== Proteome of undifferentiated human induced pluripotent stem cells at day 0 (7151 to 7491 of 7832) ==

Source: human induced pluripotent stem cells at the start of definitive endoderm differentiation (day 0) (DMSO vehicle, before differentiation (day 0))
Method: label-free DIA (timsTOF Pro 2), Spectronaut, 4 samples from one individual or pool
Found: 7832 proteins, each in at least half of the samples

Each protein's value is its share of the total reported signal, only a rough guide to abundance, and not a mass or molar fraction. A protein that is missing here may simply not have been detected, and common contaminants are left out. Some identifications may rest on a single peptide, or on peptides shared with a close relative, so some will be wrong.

NDEL1 (Nuclear distribution protein nudE-like 1): 10 ppm; APOOL (MICOS complex subunit MIC27): 10 ppm; HAUS2 (HAUS augmin-like complex subunit 2): 10 ppm; SHARPIN (Sharpin): 10 ppm; NDN (Necdin): 10 ppm; BCAR3 (Breast cancer anti-estrogen resistance protein 3): 10 ppm; RCOR3 (REST corepressor 3): 10 ppm; ZNF250 (Zinc finger protein 250): 10 ppm; NAT1 (Arylamine N-acetyltransferase 1): 10 ppm.
SOWAHC (Ankyrin repeat domain-containing protein SOWAHC): 10 ppm; RDH10 (Retinol dehydrogenase 10): 10 ppm; C16orf96 (Uncharacterized protein C16orf96): 10 ppm; EHHADH (Peroxisomal bifunctional enzyme): 10 ppm; PPM1J (Protein phosphatase 1J): 10 ppm; EIF2AK3 (Eukaryotic translation initiation factor 2-alpha kinase 3): 10 ppm; CIBAR1 (CBY1-interacting BAR domain-containing protein 1): 10 ppm; CRIP2 (Cysteine-rich protein 2): 10 ppm; HAL (Histidine ammonia-lyase): 10 ppm.
CXXC1 (CXXC-type zinc finger protein 1): 10 ppm; TRIM13 (E3 ubiquitin-protein ligase TRIM13): 10 ppm; AKTIP (AKT-interacting protein): 10 ppm; C6orf132 (Uncharacterized protein C6orf132): 10 ppm; DNAH6 (Dynein axonemal heavy chain 6): 10 ppm; HAUS3 (HAUS augmin-like complex subunit 3): 10 ppm; B4GALT1 (Beta-1,4-galactosyltransferase 1): 10 ppm; CIB1 (Calcium and integrin-binding protein 1): 10 ppm; CHCHD6 (MICOS complex subunit MIC25): 10 ppm.
FBXO46 (F-box only protein 46): 9.9 ppm; ZC3H12A (Endoribonuclease ZC3H12A): 9.9 ppm; PTRH1 (Peptidyl-tRNA hydrolase): 9.9 ppm; SLC12A5 (Solute carrier family 12 member 5): 9.9 ppm; EPHA7 (Ephrin type-A receptor 7): 9.9 ppm; FANCF (Fanconi anemia group F protein): 9.9 ppm; TBCK (TBC domain-containing protein kinase-like protein): 9.9 ppm; KLHL42 (Kelch-like protein 42): 9.9 ppm; IRF6 (Interferon regulatory factor 6): 9.9 ppm.
WASHC3 (WASH complex subunit 3): 9.9 ppm; ATF2 (Cyclic AMP-dependent transcription factor ATF-2): 9.9 ppm; MMACHC (Cyanocobalamin reductase / alkylcobalamin dealkylase): 9.8 ppm; HS6ST1 (Heparan-sulfate 6-O-sulfotransferase 1): 9.8 ppm; ZNF574 (Zinc finger protein 574): 9.8 ppm; FBXO9 (F-box only protein 9): 9.8 ppm; HACE1 (E3 ubiquitin-protein ligase HACE1): 9.8 ppm; ZBED5 (Zinc finger BED domain-containing protein 5): 9.8 ppm; RHOF (Rho-related GTP-binding protein RhoF): 9.8 ppm.
SLC35A3 (UDP-N-acetylglucosamine transporter): 9.8 ppm; RHBDF1 (Inactive rhomboid protein 1): 9.8 ppm; HERPUD2 (Homocysteine-responsive endoplasmic reticulum-resident ubiquitin-like domain member 2 protein): 9.7 ppm; NAPB (Beta-soluble NSF attachment protein): 9.7 ppm; UBE2J1 (Ubiquitin-conjugating enzyme E2 J1): 9.7 ppm; ZNF579 (Zinc finger protein 579): 9.7 ppm; KPNA5 (Importin subunit alpha-6): 9.7 ppm; ITPRIP (Inositol 1,4,5-trisphosphate receptor-interacting protein): 9.7 ppm; UTP23 (rRNA-processing protein UTP23 homolog): 9.7 ppm.
MSRA (Mitochondrial peptide methionine sulfoxide reductase): 9.7 ppm; ZDHHC7 (Palmitoyltransferase ZDHHC7): 9.7 ppm; N4BP3 (NEDD4-binding protein 3): 9.7 ppm; MARK1 (Serine/threonine-protein kinase MARK1): 9.6 ppm; TSPYL5 (Testis-specific Y-encoded-like protein 5): 9.6 ppm; REL (Proto-oncogene c-Rel): 9.6 ppm; RAB40C (Ras-related protein Rab-40C): 9.6 ppm; RIC1 (Guanine nucleotide exchange factor subunit RIC1): 9.6 ppm; FAM168A (Protein FAM168A): 9.6 ppm.
CPTP (Ceramide-1-phosphate transfer protein): 9.6 ppm; NMNAT1 (Nicotinamide/nicotinic acid mononucleotide adenylyltransferase 1): 9.6 ppm; RAPGEF6 (Rap guanine nucleotide exchange factor 6): 9.6 ppm; FAM135A (Protein FAM135A): 9.6 ppm; C8orf88 (Uncharacterized protein C8orf88): 9.6 ppm; ATG12 (Ubiquitin-like protein ATG12): 9.6 ppm; MSL2 (E3 ubiquitin-protein ligase MSL2): 9.6 ppm; ZDHHC12 (Palmitoyltransferase ZDHHC12): 9.6 ppm; VWF (von Willebrand factor): 9.6 ppm.
NTS (Neurotensin/neuromedin N): 9.5 ppm; PIGL (N-acetylglucosaminyl-phosphatidylinositol de-N-acetylase): 9.5 ppm; BLOC1S6 (Biogenesis of lysosome-related organelles complex 1 subunit 6): 9.5 ppm; ZNF189 (Zinc finger protein 189): 9.5 ppm; SECISBP2L (Selenocysteine insertion sequence-binding protein 2-like): 9.4 ppm; UBE3D (E3 ubiquitin-protein ligase E3D): 9.4 ppm; TGFB1 (Transforming growth factor beta-1 proprotein): 9.4 ppm; SLC38A10 (Solute carrier family 38 member 10): 9.4 ppm; FCHO2 (F-BAR domain only protein 2): 9.4 ppm.
BNIP2 (BCL2/adenovirus E1B 19 kDa protein-interacting protein 2): 9.4 ppm; CAT (Catalase): 9.4 ppm; PPP2R5B (Serine/threonine-protein phosphatase 2A 56 kDa regulatory subunit beta isoform): 9.4 ppm; CARD11 (Caspase recruitment domain-containing protein 11): 9.4 ppm; KCNN2 (Small conductance calcium-activated potassium channel protein 2): 9.4 ppm; SIGIRR (Single Ig IL-1-related receptor): 9.4 ppm; APBA3 (Amyloid-beta A4 precursor protein-binding family A member 3): 9.4 ppm; ZNF672 (Zinc finger protein 672): 9.3 ppm; SUCO (SUN domain-containing ossification factor): 9.3 ppm.
HYAL2 (Hyaluronidase-2): 9.3 ppm; ANKRD16 (Ankyrin repeat domain-containing protein 16): 9.3 ppm; ZNF273 (Zinc finger protein 273): 9.3 ppm; JCAD (Junctional cadherin 5-associated protein): 9.3 ppm; ZXDC (Zinc finger protein ZXDC): 9.3 ppm; ZNRF1 (E3 ubiquitin-protein ligase ZNRF1): 9.3 ppm; ATCAY (Caytaxin): 9.3 ppm; SARAF (Store-operated calcium entry-associated regulatory factor): 9.3 ppm; NFAT5 (Nuclear factor of activated T-cells 5): 9.3 ppm.
KIF21B (Kinesin-like protein KIF21B): 9.2 ppm; PPP1R11 (E3 ubiquitin-protein ligase PPP1R11): 9.2 ppm; UEVLD (Ubiquitin-conjugating enzyme E2 variant 3): 9.2 ppm; FAM118A (Protein FAM118A): 9.2 ppm; CAMK1 (Calcium/calmodulin-dependent protein kinase type 1): 9.2 ppm; SAPCD2 (Suppressor APC domain-containing protein 2): 9.2 ppm; MYLK (Myosin light chain kinase, smooth muscle): 9.2 ppm; FAM193B (Protein FAM193B): 9.2 ppm; CCDC8 (Coiled-coil domain-containing protein 8): 9.2 ppm.
CCDC28A (Coiled-coil domain-containing protein 28A): 9.2 ppm; C1orf174 (UPF0688 protein C1orf174): 9.2 ppm; ATAD5 (ATPase family AAA domain-containing protein 5): 9.2 ppm; FOXJ3 (Forkhead box protein J3): 9.1 ppm; SENP2 (Sentrin-specific protease 2): 9.1 ppm; ELOF1 (Transcription elongation factor 1 homolog): 9.1 ppm; TRIM36 (E3 ubiquitin-protein ligase TRIM36): 9.1 ppm; TPRN (Taperin): 9.1 ppm; LGR4 (Leucine-rich repeat-containing G-protein coupled receptor 4): 9.1 ppm.
CBX8 (Chromobox protein homolog 8): 9.1 ppm; SLC1A3 (Excitatory amino acid transporter 1): 9.1 ppm; NEU3 (Sialidase-3): 9.1 ppm; FBXO33 (F-box only protein 33): 9.1 ppm; TAF4 (Transcription initiation factor TFIID subunit 4): 9.1 ppm; PIM2 (Serine/threonine-protein kinase pim-2): 9.1 ppm; SNX21 (Sorting nexin-21): 9.1 ppm; NDUFA1 (NADH dehydrogenase [ubiquinone] 1 alpha subcomplex subunit 1): 9.1 ppm; PACS2 (Phosphofurin acidic cluster sorting protein 2): 9 ppm.
DHX34 (Probable ATP-dependent RNA helicase DHX34): 9 ppm; FASTK (Fas-activated serine/threonine kinase): 9 ppm; NUDT8 (Mitochondrial coenzyme A diphosphatase NUDT8): 9 ppm; IPMK (Inositol polyphosphate multikinase): 9 ppm; PGAP6 (Post-GPI attachment to proteins factor 6): 9 ppm; MANBAL (Protein MANBAL): 9 ppm; PPP1R9A (Neurabin-1): 9 ppm; TUBGCP6 (Gamma-tubulin complex component 6): 9 ppm; PNPLA2 (Patatin-like phospholipase domain-containing protein 2): 9 ppm.
CRADD (Death domain-containing protein CRADD): 9 ppm; MACC1 (Metastasis-associated in colon cancer protein 1): 9 ppm; BACH1 (Transcription regulator protein BACH1): 9 ppm; BRWD3 (Bromodomain and WD repeat-containing protein 3): 9 ppm; HDDC3 (Guanosine-3',5'-bis(diphosphate) 3'-pyrophosphohydrolase MESH1): 9 ppm; H1-6 (Histone H1t): 9 ppm; DEPDC5 (GATOR1 complex protein DEPDC5): 9 ppm; CSNK1G1 (Casein kinase I isoform gamma-1): 8.9 ppm; TSPAN13 (Tetraspanin-13): 8.9 ppm.
EMB (Embigin): 8.9 ppm; BPGM (Bisphosphoglycerate mutase): 8.9 ppm; PITPNM2 (Membrane-associated phosphatidylinositol transfer protein 2): 8.9 ppm; HLA-B (HLA class I histocompatibility antigen, B alpha chain): 8.9 ppm; BLTP3B (Bridge-like lipid transfer protein family member 3B): 8.9 ppm; RPS6KC1 (Ribosomal protein S6 kinase delta-1): 8.9 ppm; AP1S3 (AP-1 complex subunit sigma-3): 8.8 ppm; PKN3 (Serine/threonine-protein kinase N3): 8.8 ppm; DAB2 (Disabled homolog 2): 8.8 ppm.
COL5A1 (Collagen alpha-1(V) chain): 8.8 ppm; DGKZ (Diacylglycerol kinase zeta): 8.8 ppm; COMMD2 (COMM domain-containing protein 2): 8.8 ppm; USP54 (Ubiquitin carboxyl-terminal hydrolase 54): 8.8 ppm; MED12L (Mediator of RNA polymerase II transcription subunit 12-like protein): 8.8 ppm; RNF141 (RING finger protein 141): 8.8 ppm; CEP350 (Centrosome-associated protein 350): 8.7 ppm; NHLRC3 (NHL repeat-containing protein 3): 8.7 ppm; THEMIS2 (Protein THEMIS2): 8.7 ppm.
MTMR7 (Phosphatidylinositol-3-phosphate phosphatase MTMR7): 8.7 ppm; GSTM4 (Glutathione S-transferase Mu 4): 8.7 ppm; C1orf43 (Protein C1orf43): 8.7 ppm; CPXM2 (Inactive carboxypeptidase-like protein X2): 8.7 ppm; TSPAN7 (Tetraspanin-7): 8.7 ppm; SCRN2 (Secernin-2): 8.7 ppm; EOGT (EGF domain-specific O-linked N-acetylglucosamine transferase): 8.7 ppm; SSX2IP (Afadin- and alpha-actinin-binding protein): 8.7 ppm; FOXP4 (Forkhead box protein P4): 8.7 ppm.
PCOLCE2 (Procollagen C-endopeptidase enhancer 2): 8.6 ppm; SNX14 (Sorting nexin-14): 8.6 ppm; ZNF507 (Zinc finger protein 507): 8.6 ppm; AP5B1 (AP-5 complex subunit beta-1): 8.6 ppm; SNRNP48 (U11/U12 small nuclear ribonucleoprotein 48 kDa protein): 8.6 ppm; CYGB (Cytoglobin): 8.6 ppm; NRDE2 (Nuclear exosome regulator NRDE2): 8.5 ppm; MIS12 (Protein MIS12 homolog): 8.5 ppm; GJC1 (Gap junction gamma-1 protein): 8.5 ppm.
INPP5A (Inositol polyphosphate-5-phosphatase A): 8.5 ppm; JAZF1 (Juxtaposed with another zinc finger protein 1): 8.4 ppm; CDC42EP3 (Cdc42 effector protein 3): 8.4 ppm; ZNF521 (Zinc finger protein 521): 8.4 ppm; REPS2 (RalBP1-associated Eps domain-containing protein 2): 8.4 ppm; ESRRB (Steroid hormone receptor ERR2): 8.4 ppm; RADIL (Ras-associating and dilute domain-containing protein): 8.4 ppm; TWNK (Twinkle mtDNA helicase): 8.4 ppm; SMAD3 (Mothers against decapentaplegic homolog 3): 8.4 ppm.
BLTP3A (Bridge-like lipid transfer protein family member 3A): 8.4 ppm; LYRM4 (LYR motif-containing protein 4): 8.4 ppm; RTKN2 (Rhotekin-2): 8.4 ppm; DTX3 (Probable E3 ubiquitin-protein ligase DTX3): 8.4 ppm; GTPBP3 (5-taurinomethyluridine-[tRNA] synthase subunit GTPB3, mitochondrial): 8.4 ppm; ZNF430 (Zinc finger protein 430): 8.4 ppm; PTP4A1 (Protein tyrosine phosphatase type IVA 1): 8.4 ppm; FAM228B (Protein FAM228B): 8.4 ppm; AGGF1 (Angiogenic factor with G patch and FHA domains 1): 8.4 ppm.
PLSCR3 (Phospholipid scramblase 3): 8.4 ppm; CHD6 (Chromodomain-helicase-DNA-binding protein 6): 8.4 ppm; VAV3 (Guanine nucleotide exchange factor VAV3): 8.4 ppm; PCDH7 (Protocadherin-7): 8.3 ppm; DCUN1D3 (DCN1-like protein 3): 8.3 ppm; CACTIN (Splicing factor Cactin): 8.3 ppm; EXO1 (Exonuclease 1): 8.3 ppm; SRSF12 (Serine/arginine-rich splicing factor 12): 8.3 ppm; CEP63 (Centrosomal protein of 63 kDa): 8.3 ppm.
ARMC5 (Armadillo repeat-containing protein 5): 8.3 ppm; MAST2 (Microtubule-associated serine/threonine-protein kinase 2): 8.3 ppm; HOOK2 (Protein Hook homolog 2): 8.3 ppm; BMPER (BMP-binding endothelial regulator protein): 8.3 ppm; MLLT10 (Protein AF-10): 8.3 ppm; DYNC2LI1 (Cytoplasmic dynein 2 light intermediate chain 1): 8.3 ppm; MAN1C1 (Mannosyl-oligosaccharide 1,2-alpha-mannosidase IC): 8.2 ppm; FER (Tyrosine-protein kinase Fer): 8.1 ppm; SPIN4 (Spindlin-4): 8.1 ppm.
SPEM3 (Uncharacterized protein SPEM3): 8.1 ppm; RBM45 (RNA-binding protein 45): 8.1 ppm; ING3 (Inhibitor of growth protein 3): 8.1 ppm; DYNLT3 (Dynein light chain Tctex-type 3): 8.1 ppm; TOR3A (Torsin-3A): 8 ppm; B3GLCT (Beta-1,3-glucosyltransferase): 8 ppm; SPHK2 (Sphingosine kinase 2): 8 ppm; FZD2 (Frizzled-2): 8 ppm; KCTD6 (BTB/POZ domain-containing protein KCTD6): 8 ppm.
HDAC4 (Histone deacetylase 4): 8 ppm; HERC1 (Probable E3 ubiquitin-protein ligase HERC1): 7.9 ppm; NEK6 (Serine/threonine-protein kinase Nek6): 7.9 ppm; CAPRIN2 (Caprin-2): 7.9 ppm; ERCC5 (DNA excision repair protein ERCC-5): 7.9 ppm; UBXN2B (UBX domain-containing protein 2B): 7.9 ppm; ERVS71-1 (Endogenous retrovirus group S71 member 1 Env polyprotein): 7.9 ppm; TYSND1 (Peroxisomal leader peptide-processing protease): 7.9 ppm; ZBTB2 (Zinc finger and BTB domain-containing protein 2): 7.9 ppm.
LRRC28 (Leucine-rich repeat-containing protein 28): 7.9 ppm; FHL3 (Four and a half LIM domains protein 3): 7.9 ppm; SEMA5A (Semaphorin-5A): 7.8 ppm; TBC1D2 (TBC1 domain family member 2A): 7.8 ppm; STAT6 (Signal transducer and activator of transcription 6): 7.8 ppm; ZBTB40 (Zinc finger and BTB domain-containing protein 40): 7.8 ppm; FANCG (Fanconi anemia group G protein): 7.8 ppm; HECW2 (E3 ubiquitin-protein ligase HECW2): 7.8 ppm; ABCC10 (ATP-binding cassette sub-family C member 10): 7.8 ppm.
RBKS (Ribokinase): 7.8 ppm; APLF (Aprataxin and PNK-like factor): 7.8 ppm; PHF1 (PHD finger protein 1): 7.8 ppm; CHST11 (Carbohydrate sulfotransferase 11): 7.8 ppm; TRO (Trophinin): 7.8 ppm; ATP11B (Phospholipid-transporting ATPase IF): 7.7 ppm; APEX2 (DNA-(apurinic or apyrimidinic site) endonuclease 2): 7.7 ppm; LIN37 (Protein lin-37 homolog): 7.7 ppm; MTRF1L (Peptide chain release factor 1-like, mitochondrial): 7.7 ppm.
SIX5 (Homeobox protein SIX5): 7.7 ppm; TRIM56 (E3 ubiquitin-protein ligase TRIM56): 7.7 ppm; MAGI3 (Membrane-associated guanylate kinase, WW and PDZ domain-containing protein 3): 7.6 ppm; SDK1 (Protein sidekick-1): 7.6 ppm; RAP2A (Ras-related protein Rap-2a): 7.6 ppm; PPP1R13B (Apoptosis-stimulating of p53 protein 1): 7.6 ppm; PEX10 (Peroxisome biogenesis factor 10): 7.6 ppm; SNX8 (Sorting nexin-8): 7.6 ppm; ABAT (4-aminobutyrate aminotransferase, mitochondrial): 7.6 ppm.
PLXNA4 (Plexin-A4): 7.6 ppm; SDHAF3 (Succinate dehydrogenase assembly factor 3, mitochondrial): 7.6 ppm; SARM1 (NAD(+) hydrolase SARM1): 7.6 ppm; CST1 (Cystatin-SN): 7.6 ppm; ZGRF1 (5'-3' DNA helicase ZGRF1): 7.6 ppm; HERPUD1 (Homocysteine-responsive endoplasmic reticulum-resident ubiquitin-like domain member 1 protein): 7.6 ppm; SCYL3 (Protein-associating with the carboxyl-terminal domain of ezrin): 7.6 ppm; ADAM9 (Disintegrin and metalloproteinase domain-containing protein 9): 7.5 ppm; WDR47 (WD repeat-containing protein 47): 7.5 ppm.
SYN2 (Synapsin-2): 7.5 ppm; RNF31 (E3 ubiquitin-protein ligase RNF31): 7.5 ppm; ENC1 (Ectoderm-neural cortex protein 1): 7.5 ppm; RANGRF (Ran guanine nucleotide release factor): 7.5 ppm; SCD5 (Stearoyl-CoA desaturase 5): 7.5 ppm; PPP3R1 (Calcineurin subunit B type 1): 7.5 ppm; RAP2C (Ras-related protein Rap-2c): 7.5 ppm; IFIT5 (Interferon-induced protein with tetratricopeptide repeats 5): 7.5 ppm; ZNF423 (Zinc finger protein 423): 7.5 ppm.
CLSPN (Claspin): 7.5 ppm; PM20D2 (Xaa-Arg dipeptidase): 7.5 ppm; EFEMP1 (EGF-containing fibulin-like extracellular matrix protein 1): 7.5 ppm; KIF18A (Kinesin-like protein KIF18A): 7.4 ppm; SLC29A3 (Equilibrative nucleoside transporter 3): 7.4 ppm; ING1 (Inhibitor of growth protein 1): 7.4 ppm; RELB (Transcription factor RelB): 7.4 ppm; LPGAT1 (Acyl-CoA:lysophosphatidylglycerol acyltransferase 1): 7.4 ppm; PPP1R3D (Protein phosphatase 1 regulatory subunit 3D): 7.4 ppm.
MADD (MAP kinase-activating death domain protein): 7.4 ppm; IAH1 (Isoamyl acetate-hydrolyzing esterase 1 homolog): 7.4 ppm; ALKBH7 (Alpha-ketoglutarate-dependent dioxygenase alkB homolog 7, mitochondrial): 7.4 ppm; MOXD1 (DBH-like monooxygenase protein 1): 7.4 ppm; KCTD17 (BTB/POZ domain-containing protein KCTD17): 7.4 ppm; CTDSP1 (Carboxy-terminal domain RNA polymerase II polypeptide A small phosphatase 1): 7.4 ppm; ARID4B (AT-rich interactive domain-containing protein 4B): 7.3 ppm; ESRRG (Estrogen-related receptor gamma): 7.3 ppm; FAT1 (Protocadherin Fat 1): 7.3 ppm.
TMEM39B (Transmembrane protein 39B): 7.3 ppm; ARHGAP21 (Rho GTPase-activating protein 21): 7.3 ppm; RUNX1T1 (Protein CBFA2T1): 7.3 ppm; NBR1 (Next to BRCA1 gene 1 protein): 7.3 ppm; TMEM87B (Transmembrane protein 87B): 7.3 ppm; TNFRSF10B (Tumor necrosis factor receptor superfamily member 10B): 7.3 ppm; KIF3B (Kinesin-like protein KIF3B): 7.3 ppm; FAAH (Fatty-acid amide hydrolase 1): 7.3 ppm; NPHP3 (Nephrocystin-3): 7.2 ppm.
ZFP62 (Zinc finger protein 62 homolog): 7.2 ppm; SNX10 (Sorting nexin-10): 7.2 ppm; NOMO1 (BOS complex subunit NOMO1): 7.2 ppm; TMEM138 (Transmembrane protein 138): 7.2 ppm; PAMR1 (Inactive serine protease PAMR1): 7.2 ppm; SMPD2 (Sphingomyelin phosphodiesterase 2): 7.2 ppm; KCMF1 (E3 ubiquitin-protein ligase KCMF1): 7.2 ppm; CLDND1 (Claudin domain-containing protein 1): 7.2 ppm; APC (Adenomatous polyposis coli protein): 7.1 ppm.
HEATR5B (HEAT repeat-containing protein 5B): 7.1 ppm; HMGN4 (High mobility group nucleosome-binding domain-containing protein 4): 7.1 ppm; GPR180 (Integral membrane protein GPR180): 7.1 ppm; NFKBIB (NF-kappa-B inhibitor beta): 7.1 ppm; COBLL1 (Cordon-bleu protein-like 1): 7.1 ppm; MAF1 (Repressor of RNA polymerase III transcription MAF1 homolog): 7.1 ppm; ESPN (Espin): 7.1 ppm; RPP14 (Ribonuclease P protein subunit p14): 7.1 ppm; BLOC1S3 (Biogenesis of lysosome-related organelles complex 1 subunit 3): 7.1 ppm.
RILPL1 (RILP-like protein 1): 7.1 ppm; STX2 (Syntaxin-2): 7.1 ppm; ZNF737 (Zinc finger protein 737): 7.1 ppm; NLK (Serine/threonine-protein kinase NLK): 7 ppm; HSD11B2 (11-beta-hydroxysteroid dehydrogenase type 2): 7 ppm; TOR2A (Torsin-2A): 7 ppm; SLC9A6 (Sodium/hydrogen exchanger 6): 7 ppm; NEIL2 (Endonuclease 8-like 2): 7 ppm; ATP23 (Mitochondrial inner membrane protease ATP23 homolog): 7 ppm.
VASH2 (Tubulinyl-Tyr carboxypeptidase 2): 7 ppm; RMDN2 (Regulator of microtubule dynamics protein 2): 7 ppm; AADAT (Kynurenine/alpha-aminoadipate aminotransferase, mitochondrial): 7 ppm; BAP1 (Ubiquitin carboxyl-terminal hydrolase BAP1): 7 ppm; SP1 (Transcription factor Sp1): 7 ppm; NHSL2 (NHS-like protein 2): 6.9 ppm; ZNF280D (Zinc finger protein 280D): 6.9 ppm; SSH1 (Protein phosphatase Slingshot homolog 1): 6.9 ppm.